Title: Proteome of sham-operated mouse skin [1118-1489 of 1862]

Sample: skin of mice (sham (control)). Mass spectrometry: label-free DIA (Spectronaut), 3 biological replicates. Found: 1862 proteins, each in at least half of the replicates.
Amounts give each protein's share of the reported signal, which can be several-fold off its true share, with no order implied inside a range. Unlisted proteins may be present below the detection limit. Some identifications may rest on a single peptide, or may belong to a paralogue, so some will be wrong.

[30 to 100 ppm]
  Aars1 (Alanine--tRNA ligase, cytoplasmic) [Q8BGQ7]
  Abcd3 (ATP-binding cassette sub-family D member 3) [P55096]
  Abcf1 (ATP-binding cassette sub-family F member 1) [Q6P542]
  Abhd5 (1-acylglycerol-3-phosphate O-acyltransferase ABHD5) [Q9DBL9]
  Abi1 (Abl interactor 1) [Q8CBW3]
  Ablim1 (Actin-binding LIM protein 1) [Q8K4G5]
  Acaca (Acetyl-CoA carboxylase 1) [Q5SWU9]
  Acads (Short-chain specific acyl-CoA dehydrogenase, mitochondrial) [Q07417]
  Acin1 (Apoptotic chromatin condensation inducer in the nucleus) [Q9JIX8]
  Acox3 (Peroxisomal acyl-coenzyme A oxidase 3) [Q9EPL9]
  Add1 (Alpha-adducin) [Q9QYC0]
  Add3 (Gamma-adducin) [Q9QYB5]
  Adprh (ADP-ribosylhydrolase ARH1) [P54923]
  Agpat4 (1-acyl-sn-glycerol-3-phosphate acyltransferase delta) [Q8K4X7]
  Ahsa1 (Activator of 90 kDa heat shock protein ATPase homolog 1) [Q8BK64]
  Aifm1 (Apoptosis-inducing factor 1, mitochondrial) [Q9Z0X1]
  Aimp1 (Aminoacyl tRNA synthase complex-interacting multifunctional protein 1) [P31230]
  Aimp2 (Aminoacyl tRNA synthase complex-interacting multifunctional protein 2) [Q8R010]
  Akr7a2 (Aflatoxin B1 aldehyde reductase member 2) [Q8CG76]
  Aldh18a1 (Delta-1-pyrroline-5-carboxylate synthase) [Q9Z110]
  Aldh3a2 (Aldehyde dehydrogenase family 3 member A2) [P47740]
  Aldh9a1 (4-trimethylaminobutyraldehyde dehydrogenase) [Q9JLJ2]
  Anxa3 (Annexin A3) [O35639]
  Ap1b1 (AP-1 complex subunit beta-1) [O35643]
  Ap1s1 (AP-1 complex subunit sigma-1A) [P61967]
  Ap2a1 (AP-2 complex subunit alpha-1) [P17426]
  Ap2a2 (AP-2 complex subunit alpha-2) [P17427]
  Apoh (Beta-2-glycoprotein 1) [Q01339]
  Arfgap2 (ADP-ribosylation factor GTPase-activating protein 2) [Q99K28]
  Arl1 (ADP-ribosylation factor-like protein 1) [P61211]
  Arl6ip5 (PRA1 family protein 3) [Q8R5J9]
  Arpc3 (Actin-related protein 2/3 complex subunit 3) [Q9JM76]
  Asns (Asparagine synthetase [glutamine-hydrolyzing]) [Q61024]
  Atad3a (ATPase family AAA domain-containing protein 3A) [Q925I1]
  Atg3 (Ubiquitin-like-conjugating enzyme ATG3) [Q9CPX6]
  Atp2b1 (Plasma membrane calcium-transporting ATPase 1) [G5E829]
  Atp6v1d (V-type proton ATPase subunit D) [P57746]
  Atp6v1g1 (V-type proton ATPase subunit G 1) [Q9CR51]
  Atp6v1h (V-type proton ATPase subunit H) [Q8BVE3]
  Bag3 (BAG family molecular chaperone regulator 3) [Q9JLV1]
  Banf1 (Barrier-to-autointegration factor) [O54962]
  Bcam (Basal cell adhesion molecule) [Q9R069]
  Bcap31 (B-cell receptor-associated protein 31) [Q61335]
  Bcat2 (Branched-chain-amino-acid aminotransferase, mitochondrial) [O35855]
  Bcl2l13 (Bcl-2-like protein 13) [P59017]
  Bpnt1 (3'(2'),5'-bisphosphate nucleotidase 1) [Q9Z0S1]
  Bsg (Basigin) [P18572]
  Bzw2 (eIF5-mimic protein 1) [Q91VK1]
  Ca13 (Carbonic anhydrase 13) [Q9D6N1]
  Cab39 (Calcium-binding protein 39) [Q06138]
  Cacnb2 (Voltage-dependent L-type calcium channel subunit beta-2) [Q8CC27]
  Camk2d (calcium/calmodulin-dependent protein kinase) [E9Q1V9]
  Caprin1 (Caprin-1) [Q60865]
  Carhsp1 (Calcium-regulated heat stable protein 1) [Q9CR86]
  Casp1 (Caspase-1) [P29452]
  Cav2 (Caveolin-2) [Q9WVC3]
  Cd47 (Leukocyte surface antigen CD47) [Q61735]
  Cdipt (CDP-diacylglycerol--inositol 3-phosphatidyltransferase) [Q8VDP6]
  Cdk6 (Cyclin-dependent kinase 6) [Q64261]
  Cers4 (Ceramide synthase 4) [Q9D6J1]
  Clic3 (Chloride intracellular channel protein 3) [Q9D7P7]
  Clint1 (Clathrin interactor 1) [Q99KN9]
  Clip1 (CAP-Gly domain-containing linker protein 1) [Q922J3]
  Cnn3 (Calponin-3) [Q9DAW9]
  Comt (Catechol O-methyltransferase) [O88587]
  Copg2 (Coatomer subunit gamma-2) [Q9QXK3]
  Cops2 (COP9 signalosome complex subunit 2) [P61202]
  Cops3 (COP9 signalosome complex subunit 3) [O88543]
  Cops4 (COP9 signalosome complex subunit 4) [O88544]
  Coro1a (Coronin-1A) [O89053]
  Coro7 (Coronin-7) [Q9D2V7]
  Cpne1 (Copine-1) [Q8C166]
  Cpt1a (Carnitine O-palmitoyltransferase 1, liver isoform) [P97742]
  Crkl (Crk-like protein) [P47941]
  Csde1 (Cold shock domain-containing protein E1) [Q91W50]
  Csk (Tyrosine-protein kinase CSK) [P41241]
  Cyb5b (Cytochrome b5 type B) [Q9CQX2]
  Cyfip1 (Cytoplasmic FMR1-interacting protein 1) [Q7TMB8]
  Dab2 (Disabled homolog 2) [P98078]
  Dcps (m7GpppX diphosphatase) [Q9DAR7]
  Dctn1 (Dynactin subunit 1) [O08788]
  Ddx17 (Probable ATP-dependent RNA helicase DDX17) [Q501J6]
  Ddx3y (ATP-dependent RNA helicase DDX3Y) [Q62095]
  Dhrs4 (Dehydrogenase/reductase SDR family member 4) [Q99LB2]
  Dhrs7 (Dehydrogenase/reductase SDR family member 7) [Q9CXR1]
  Dhx15 (ATP-dependent RNA helicase DHX15) [O35286]
  Dhx8 (ATP-dependent RNA helicase DHX8) [A2A4P0]
  Diaph1 (Protein diaphanous homolog 1) [O08808]
  Dkc1 (H/ACA ribonucleoprotein complex subunit DKC1) [Q9ESX5]
  Dnajb1 (DnaJ homolog subfamily B member 1) [Q9QYJ3]
  Dnajb11 (DnaJ homolog subfamily B member 11) [Q99KV1]
  Dnm1l (Dynamin-1-like protein) [Q8K1M6]
  Dpm1 (Dolichol-phosphate mannosyltransferase subunit 1) [O70152]
  Drg1 (Developmentally-regulated GTP-binding protein 1) [P32233]
  Drg2 (Developmentally-regulated GTP-binding protein 2) [Q9QXB9]
  Dst (Dystonin) [Q91ZU6]
  Dusp3 (Dual specificity protein phosphatase 3) [Q9D7X3]
  Dync1i2 (Cytoplasmic dynein 1 intermediate chain 2) [O88487]
  Ech1 (Delta(3,5)-Delta(2,4)-dienoyl-CoA isomerase, mitochondrial) [O35459]
  Efhd2 (EF-hand domain-containing protein D2) [Q9D8Y0]
  Eif1 (Eukaryotic translation initiation factor 1) [P48024]
  Eif2s3y (Eukaryotic translation initiation factor 2 subunit 3, Y-linked) [Q9Z0N2]
  Eif3g (Eukaryotic translation initiation factor 3 subunit G) [Q9Z1D1]
  Eif3j1 (Eukaryotic translation initiation factor 3 subunit J-A) [Q3UGC7]
  Eif4g2 (Eukaryotic translation initiation factor 4 gamma 2) [Q62448]
  Eif5 (Eukaryotic translation initiation factor 5) [P59325]
  Entpd1 (Ectonucleoside triphosphate diphosphohydrolase 1) [P55772]
  Ephx1 (Epoxide hydrolase 1) [Q9D379]
  Epx (Eosinophil peroxidase) [P49290]
  Esyt1 (Extended synaptotagmin-1) [Q3U7R1]
  F2 (Prothrombin) [P19221]
  FAM120A (Constitutive coactivator of PPAR-gamma-like protein 1) [Q6A0A9]
  Fam98b (Protein FAM98B) [Q80VD1]
  Farsa (Phenylalanine--tRNA ligase alpha subunit) [Q8C0C7]
  Farsb (Phenylalanine--tRNA ligase beta subunit) [Q9WUA2]
  Fbln2 (Fibulin-2) [P37889]
  Fermt2 (Fermitin family homolog 2) [Q8CIB5]
  Fetub (Fetuin-B) [Q9QXC1]
  Fkbp10 (Peptidyl-prolyl cis-trans isomerase FKBP10) [Q61576]
  Fkbp2 (Peptidyl-prolyl cis-trans isomerase FKBP2) [P45878]
  Fkbp3 (Peptidyl-prolyl cis-trans isomerase FKBP3) [Q62446]
  Fkbp4 (Peptidyl-prolyl cis-trans isomerase FKBP4) [P30416]
  Galk2 (N-acetylgalactosamine kinase) [Q68FH4]
  Gan (Gigaxonin) [Q8CA72]
  Gar1 (H/ACA ribonucleoprotein complex subunit 1) [Q9CY66]
  Gart (Trifunctional purine biosynthetic protein adenosine-3) [Q64737]
  Get3 (ATPase GET3) [O54984]
  Ggh (Gamma-glutamyl hydrolase) [Q9Z0L8]
  Gm20547 (Complement C2) [B8JJN0]
  Gna13 (Guanine nucleotide-binding protein subunit alpha-13) [P27601]
  Gps1 (COP9 signalosome complex subunit 1) [Q99LD4]
  Gtf2f2 (General transcription factor IIF subunit 2) [Q8R0A0]
  Gtpbp1 (GTP-binding protein 1) [O08582]
  Gys1 (Glycogen [starch] synthase, muscle) [Q9Z1E4]
  H2-D1 (H-2 class I histocompatibility antigen, D-B alpha chain) [P01899]
  Hacd3 (Very-long-chain (3R)-3-hydroxyacyl-CoA dehydratase 3) [Q8K2C9]
  Hebp2 (Heme-binding protein 2) [Q9WU63]
  Hibch (3-hydroxyisobutyryl-CoA hydrolase, mitochondrial) [Q8QZS1]
  Hk2 (Hexokinase-2) [O08528]
  Hm13 (Signal peptide peptidase) [Q9D8V0]
  Hnrnpdl (Heterogeneous nuclear ribonucleoprotein D-like) [Q9Z130]
  Hsdl2 (Hydroxysteroid dehydrogenase-like protein 2) [Q2TPA8]
  Hsph1 (Heat shock protein 105 kDa) [Q61699]
  Hyou1 (Hypoxia up-regulated protein 1) [Q9JKR6]
  Iars2 (Isoleucine--tRNA ligase, mitochondrial) [Q8BIJ6]
  Ighm (Immunoglobulin heavy constant mu) [P01872]
  Ik (Protein Red) [Q9Z1M8]
  Ilf2 (Interleukin enhancer-binding factor 2) [Q9CXY6]
  Ilf3 (Interleukin enhancer-binding factor 3) [Q9Z1X4]
  Ilk (Scaffold protein ILK) [O55222]
  Immt (MICOS complex subunit Mic60) [Q8CAQ8]
  Inhca (Inhibitor of carbonic anhydrase) [Q9DBD0]
  Ipo5 (Importin-5) [Q8BKC5]
  Irf6 (Interferon regulatory factor 6) [P97431]
  Itgb1 (Integrin beta-1) [P09055]
  Itih1 (Inter-alpha-trypsin inhibitor heavy chain H1) [Q61702]
  Itih3 (Inter-alpha-trypsin inhibitor heavy chain H3) [Q61704]
  Itih4 (Inter alpha-trypsin inhibitor, heavy chain 4) [A6X935]
  Itm2b (Integral membrane protein 2B) [O89051]
  Kctd12 (BTB/POZ domain-containing protein KCTD12) [Q6WVG3]
  Khdrbs1 (KH domain-containing, RNA-binding, signal transduction-associated protein 1) [Q60749]
  Klc3 (Kinesin light chain 3) [Q91W40]
  Klhl41 (Kelch-like protein 41) [A2AUC9]
  Kpna3 (Importin subunit alpha-4) [O35344]
  Krtap7-1 (Keratin-associated protein 7-1) [Q9D3I6]
  Lad1 (Ladinin-1) [P57016]
  Lama2 (Laminin subunit alpha-2) [Q60675]
  Lama4 (Laminin subunit alpha-4) [P97927]
  Lamb3 (Laminin subunit beta-3) [Q61087]
  Lars1 (Leucine--tRNA ligase, cytoplasmic) [Q8BMJ2]
  Lbr (Delta(14)-sterol reductase LBR) [Q3U9G9]
  Letm1 (Mitochondrial proton/calcium exchanger protein) [Q9Z2I0]
  Lgmn (Legumain) [O89017]
  Lima1 (LIM domain and actin-binding protein 1) [Q9ERG0]
  Lmnb2 (Lamin-B2) [P21619]
  Lonp1 (Lon protease homolog, mitochondrial) [Q8CGK3]
  Lrrc47 (Leucine-rich repeat-containing protein 47) [Q505F5]
  Lsm2 (U6 snRNA-associated Sm-like protein LSm2) [O35900]
  Lss (Lanosterol synthase) [Q8BLN5]
  Luc7l2 (Putative RNA-binding protein Luc7-like 2) [Q7TNC4]
  M6pr (Cation-dependent mannose-6-phosphate receptor) [P24668]
  Macrod1 (ADP-ribose glycohydrolase MACROD1) [Q922B1]
  Maoa (Amine oxidase [flavin-containing] A) [Q64133]
  Maob (Amine oxidase [flavin-containing] B) [Q8BW75]
  Map2k2 (Dual specificity mitogen-activated protein kinase kinase 2) [Q63932]
  Map4 (Microtubule-associated protein 4) [P27546]
  Mapk14 (Mitogen-activated protein kinase 14) [P47811]
  Marcks (Myristoylated alanine-rich C-kinase substrate) [P26645]
  Matr3 (Matrin-3) [Q8K310]
  Mcm2 (DNA replication licensing factor MCM2) [P97310]
  Memo1 (Protein MEMO1) [Q91VH6]
  Mfge8 (Lactadherin) [P21956]
  Mical1 ([F-actin]-monooxygenase MICAL1) [Q8VDP3]
  Mlec (Malectin) [Q6ZQI3]
  Mlf2 (Myeloid leukemia factor 2) [Q99KX1]
  Mob1a (MOB kinase activator 1A) [Q921Y0]
  Mpp1 (55 kDa erythrocyte membrane protein) [P70290]
  Mpst (3-mercaptopyruvate sulfurtransferase) [Q99J99]
  Mrc1 (Macrophage mannose receptor 1) [Q61830]
  Mta2 (Metastasis-associated protein MTA2) [Q9R190]
  Mtap (S-methyl-5'-thioadenosine phosphorylase) [Q9CQ65]
  Mtdh (Protein LYRIC) [Q80WJ7]
  Mvd (Diphosphomevalonate decarboxylase) [Q99JF5]
  Mvk (Mevalonate kinase) [Q9R008]
  Mvp (Major vault protein) [Q9EQK5]
  Myadm (Myeloid-associated differentiation marker) [O35682]
  Mybbp1a (Myb-binding protein 1A) [Q7TPV4]
  Myom3 (Myomesin-3) [A2ABU4]
  Naa50 (N-alpha-acetyltransferase 50) [Q6PGB6]
  Nagk (N-acetyl-D-glucosamine kinase) [Q9QZ08]
  Nap1l4 (Nucleosome assembly protein 1-like 4) [Q78ZA7]
  Nasp (Nuclear autoantigenic sperm protein) [Q99MD9]
  Ncstn (Nicastrin) [P57716]
  Ndrg1 (Protein NDRG1) [Q62433]
  Ndufa12 (NADH dehydrogenase [ubiquinone] 1 alpha subcomplex subunit 12) [Q7TMF3]
  Ndufa13 (NADH dehydrogenase [ubiquinone] 1 alpha subcomplex subunit 13) [Q9ERS2]
  Ndufb3 (NADH dehydrogenase [ubiquinone] 1 beta subcomplex subunit 3) [Q9CQZ6]
  Ndufb9 (NADH dehydrogenase [ubiquinone] 1 beta subcomplex subunit 9) [Q9CQJ8]
  Necap2 (Adaptin ear-binding coat-associated protein 2) [Q9D1J1]
  Nedd4 (E3 ubiquitin-protein ligase NEDD4) [P46935]
  Niban1 (Protein Niban 1) [Q3UW53]
  Nid2 (Nidogen-2) [O88322]
  Nmt1 (Glycylpeptide N-tetradecanoyltransferase 1) [O70310]
  Nop56 (Nucleolar protein 56) [Q9D6Z1]
  Nsdhl (Sterol-4-alpha-carboxylate 3-dehydrogenase, decarboxylating) [Q9R1J0]
  Nsf (Vesicle-fusing ATPase) [P46460]
  Nt5c (5'(3')-deoxyribonucleotidase, cytosolic type) [Q9JM14]
  Nucb2 (Nucleobindin-2) [P81117]
  Nup155 (Nuclear pore complex protein Nup155) [Q99P88]
  Osbpl1a (Oxysterol-binding protein-related protein 1) [Q91XL9]
  Oxsr1 (Serine/threonine-protein kinase OSR1) [Q6P9R2]
  Pafah1b3 (Platelet-activating factor acetylhydrolase IB subunit alpha1) [Q61205]
  Palmd (Palmdelphin) [Q9JHU2]
  Parva (Alpha-parvin) [Q9EPC1]
  Pc (Pyruvate carboxylase, mitochondrial) [Q05920]
  Pcyox1 (Prenylcysteine oxidase 1) [Q9CQF9]
  Pcyt1a (Choline-phosphate cytidylyltransferase A) [P49586]
  Pdcd10 (Programmed cell death protein 10) [Q8VE70]
  Pdcd5 (Programmed cell death protein 5) [P56812]
  Pdlim4 (PDZ and LIM domain protein 4) [P70271]
  Pfas (Phosphoribosylformylglycinamidine synthase) [Q5SUR0]
  Pfkl (ATP-dependent 6-phosphofructokinase, liver type) [P12382]
  Pfn2 (Profilin-2) [Q9JJV2]
  Pgm2 (Phosphopentomutase) [Q7TSV4]
  Pgp (Glycerol-3-phosphate phosphatase) [Q8CHP8]
  Pgrmc2 (Membrane-associated progesterone receptor component 2) [Q80UU9]
  Picalm (Phosphatidylinositol-binding clathrin assembly protein) [Q7M6Y3]
  Pitpna (Phosphatidylinositol transfer protein alpha isoform) [P53810]
  Plcb3 (1-phosphatidylinositol 4,5-bisphosphate phosphodiesterase beta-3) [P51432]
  Plpp3 (Phospholipid phosphatase 3) [Q99JY8]
  Por (NADPH--cytochrome P450 reductase) [P37040]
  Ppic (Peptidyl-prolyl cis-trans isomerase C) [P30412]
  Ppm1a (Protein phosphatase 1A) [P49443]
  Ppm1b (Protein phosphatase 1B) [P36993]
  Ppp1r13l (RelA-associated inhibitor) [Q5I1X5]
  Ppp1r7 (Protein phosphatase 1 regulatory subunit 7) [Q3UM45]
  Ppt1 (Palmitoyl-protein thioesterase 1) [O88531]
  Prkar1a (cAMP-dependent protein kinase type I-alpha regulatory subunit) [Q9DBC7]
  Prkar2a (cAMP-dependent protein kinase type II-alpha regulatory subunit) [P12367]
  Prmt1 (Protein arginine N-methyltransferase 1) [Q9JIF0]
  Prmt5 (Protein arginine N-methyltransferase 5) [Q8CIG8]
  Prnp (Major prion protein) [P04925]
  Prpf8 (Pre-mRNA-processing-splicing factor 8) [Q99PV0]
  Prph (Peripherin) [P15331]
  Prrc1 (Protein PRRC1) [Q3UPH1]
  Prxl2a (Peroxiredoxin-like 2A) [Q9CYH2]
  Psmd5 (26S proteasome non-ATPase regulatory subunit 5) [Q8BJY1]
  Psmd7 (26S proteasome non-ATPase regulatory subunit 7) [P26516]
  Ptgr3 (Prostaglandin reductase-3) [Q8BGC4]
  Ptpn6 (Tyrosine-protein phosphatase non-receptor type 6) [P29351]
  Ptrh2 (Peptidyl-tRNA hydrolase 2, mitochondrial) [Q8R2Y8]
  Pura (Transcriptional activator protein Pur-alpha) [P42669]
  Pycr2 (Pyrroline-5-carboxylate reductase 2) [Q922Q4]
  Pygl (Glycogen phosphorylase, liver form) [Q9ET01]
  Qsox1 (Sulfhydryl oxidase 1) [Q8BND5]
  Rab5a (Ras-related protein Rab-5A) [Q9CQD1]
  Ralb (Ras-related protein Ral-B) [Q9JIW9]
  Rangap1 (Ran GTPase-activating protein 1) [P46061]
  Rbbp4 (Histone-binding protein RBBP4) [Q60972]
  Rbm39 (RNA-binding protein 39) [Q8VH51]
  Rcn1 (Reticulocalbin-1) [Q05186]
  Rhog (Rho-related GTP-binding protein RhoG) [P84096]
  Rnase2b (Ribonuclease 2B) [O35292]
  Rps15 (Small ribosomal subunit protein uS19) [P62843]
  Rps6ka1 (Ribosomal protein S6 kinase alpha-1) [P18653]
  Rras (Ras-related protein R-Ras) [P10833]
  Rrbp1 (Ribosome-binding protein 1) [Q99PL5]
  RtcA (RNA 3'-terminal phosphate cyclase) [Q9D7H3]
  Rtn3 (Reticulon-3) [Q9ES97]
  Sacm1l (Phosphatidylinositol-3-phosphatase SAC1) [Q9EP69]
  Sae1 (SUMO-activating enzyme subunit 1) [Q9R1T2]
  Safb (Scaffold attachment factor B1) [D3YXK2]
  Scpep1 (Retinoid-inducible serine carboxypeptidase) [Q920A5]
  Scrib (Protein scribble homolog) [Q80U72]
  Sec13 (Protein SEC13 homolog) [Q9D1M0]
  Sec14l4 (SEC14-like protein 4) [Q8R0F9]
  Sec23a (Protein transport protein Sec23A) [Q01405]
  Sec23b (Protein transport protein Sec23B) [Q9D662]
  Septin8 (Septin-8) [Q8CHH9]
  Septin9 (Septin-9) [Q80UG5]
  Serhl (Serine hydrolase-like protein) [Q9EPB5]
  Serpina3m (Serine protease inhibitor A3M) [Q03734]
  Serpinb8 (Serpin B8) [O08800]
  Serpinf2 (Alpha-2-antiplasmin) [Q61247]
  Serping1 (Plasma protease C1 inhibitor) [P97290]
  Sf3a1 (Splicing factor 3A subunit 1) [Q8K4Z5]
  Sf3a3 (Splicing factor 3A subunit 3) [Q9D554]
  Sf3b1 (Splicing factor 3B subunit 1) [Q99NB9]
  Sh3gl1 (Endophilin-A2) [Q62419]
  Shmt1 (Serine hydroxymethyltransferase, cytosolic) [P50431]
  Slc16a1 (Monocarboxylate transporter 1) [P53986]
  Slc25a24 (Mitochondrial adenyl nucleotide antiporter SLC25A24) [Q8BMD8]
  Slc3a2 (Amino acid transporter heavy chain SLC3A2) [P10852]
  Slc44a2 (Choline transporter-like protein 2) [Q8BY89]
  Smarcc1 (SWI/SNF complex subunit SMARCC1) [P97496]
  Smc1a (Structural maintenance of chromosomes protein 1A) [Q9CU62]
  Smu1 (WD40 repeat-containing protein SMU1) [Q3UKJ7]
  Snap23 (Synaptosomal-associated protein 23) [O09044]
  Snrnp40 (U5 small nuclear ribonucleoprotein 40 kDa protein) [Q6PE01]
  Snrpa1 (U2 small nuclear ribonucleoprotein A') [P57784]
  Sntb2 (Beta-2-syntrophin) [Q61235]
  Snx9 (Sorting nexin-9) [Q91VH2]
  Sod3 (Extracellular superoxide dismutase [Cu-Zn]) [O09164]
  Sord (Sorbitol dehydrogenase) [Q64442]
  Sptlc1 (Serine palmitoyltransferase 1) [O35704]
  Srp54 (Signal recognition particle subunit SRP54) [P14576]
  Ssrp1 (FACT complex subunit SSRP1) [Q08943]
  Stk24 (Serine/threonine-protein kinase 24) [Q99KH8]
  Stmn1 (Stathmin) [P54227]
  Stom (Stomatin) [P54116]
  Sts (Steryl-sulfatase) [P50427]
  Stt3b (Dolichyl-diphosphooligosaccharide--protein glycosyltransferase subunit STT3B) [Q3TDQ1]
  Stxbp3 (Syntaxin-binding protein 3) [Q60770]
  Sun2 (SUN domain-containing protein 2) [Q8BJS4]
  Surf4 (Surfeit locus protein 4) [Q64310]
  Tcaf2 (TRPM8 channel-associated factor 2) [Q921K8]
  Thrap3 (Thyroid hormone receptor-associated protein 3) [Q569Z6]
  Thumpd1 (THUMP domain-containing protein 1) [Q99J36]
  Tmod3 (Tropomodulin-3) [Q9JHJ0]
  Tnks1bp1 (182 kDa tankyrase-1-binding protein) [P58871]
  Tnpo1 (Transportin-1) [Q8BFY9]
  Tom1 (Target of Myb1 membrane trafficking protein) [O88746]
  Tomm40 (Mitochondrial import receptor subunit TOM40 homolog) [Q9QYA2]
  Top1 (DNA topoisomerase 1) [Q04750]
  Tpd52l2 (Tumor protein D54) [Q9CYZ2]
  Tpp2 (Tripeptidyl-peptidase 2) [Q64514]
  Trap1 (Heat shock protein 75 kDa, mitochondrial) [Q9CQN1]
  Tst (Thiosulfate sulfurtransferase) [P52196]
  Txnrd1 (Thioredoxin reductase 1, cytoplasmic) [Q9JMH6]
  U2af1 (Splicing factor U2AF 35 kDa subunit) [Q9D883]
  Ube2k (Ubiquitin-conjugating enzyme E2 K) [P61087]
  Ubtf (Nucleolar transcription factor 1) [P25976]
  Ubxn1 (UBX domain-containing protein 1) [Q922Y1]
  Ufd1 (Ubiquitin recognition factor in ER-associated degradation protein 1) [P70362]
  Ugdh (UDP-glucose 6-dehydrogenase) [O70475]
  Ugp2 (UTP--glucose-1-phosphate uridylyltransferase) [Q91ZJ5]
  Ugt1a6 (UDP-glucuronosyltransferase 1A6) [Q64435]
  Upf1 (Regulator of nonsense transcripts 1) [Q9EPU0]
  Uso1 (General vesicular transport factor p115) [Q9Z1Z0]
  Usp4 (Ubiquitin carboxyl-terminal hydrolase 4) [P35123]
  Usp7 (Ubiquitin carboxyl-terminal hydrolase 7) [Q6A4J8]
  Vamp3 (Vesicle-associated membrane protein 3) [P63024]
  Vasp (Vasodilator-stimulated phosphoprotein) [P70460]
  Vps26a (Vacuolar protein sorting-associated protein 26A) [P40336]
  Vps26b (Vacuolar protein sorting-associated protein 26B) [Q8C0E2]
  Vta1 (Vacuolar protein sorting-associated protein VTA1 homolog) [Q9CR26]
  Wars1 (Tryptophan--tRNA ligase, cytoplasmic) [P32921]
  Wasf2 (Actin-binding protein WASF2) [Q8BH43]
  Xpnpep1 (Xaa-Pro aminopeptidase 1) [Q6P1B1]
  Xpo1 (Exportin-1) [Q6P5F9]
  Xrn2 (5'-3' exoribonuclease 2) [Q9DBR1]
  Yars1 (Tyrosine--tRNA ligase, cytoplasmic) [Q91WQ3]